**Os02g0822200 (Ubiquitin carboxyl-terminal hydrolase), Oryza sativa**

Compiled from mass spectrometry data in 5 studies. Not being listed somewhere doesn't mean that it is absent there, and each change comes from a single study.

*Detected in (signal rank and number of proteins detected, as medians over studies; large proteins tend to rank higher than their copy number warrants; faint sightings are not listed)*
shoot: #2200 of 4300 (1 study)
leaf: #3000 of 7700 (4 studies, 2800 to 6500)
shoot (Oryza sativa with Rhizoctonia solani): #2400 of 4300 (1 study)
seed: #3100 of 6000 (1 study)